**Saccharomyces cerevisiae VAM7 Vacuolar morphogenesis protein 7**

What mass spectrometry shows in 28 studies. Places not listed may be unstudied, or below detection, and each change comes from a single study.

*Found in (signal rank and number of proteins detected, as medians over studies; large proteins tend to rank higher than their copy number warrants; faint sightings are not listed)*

- cultured cells: rank 2200 of 3800 (24 studies, middle half 1800 to 2300)

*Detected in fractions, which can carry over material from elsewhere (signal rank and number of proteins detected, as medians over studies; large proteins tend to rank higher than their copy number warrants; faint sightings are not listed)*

- cultured cells, vacuolar membrane: rank 440 of 2600 (1 study)
- cultured cells, 6,000 g pellet: rank 1100 of 4000 (1 study)

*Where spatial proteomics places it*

- vacuole: yeast cells

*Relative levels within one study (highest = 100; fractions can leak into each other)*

- fractions of cultured cells: 6,000 g pellet 100, 12,000 g pellet 40, 3,000 g pellet 34, 1,000 g pellet 26, down to cytosol 5

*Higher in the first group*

- UPF3 deletion vs wild type, in Saccharomyces cerevisiae cells: 1.6× (n=4)

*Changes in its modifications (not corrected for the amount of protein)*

- S232 phosphorylation (P32912): 8 days of starvation vs exponential growth, both untreated, in Saccharomyces cerevisiae cells grown in SD medium: 4.3× higher (n=3)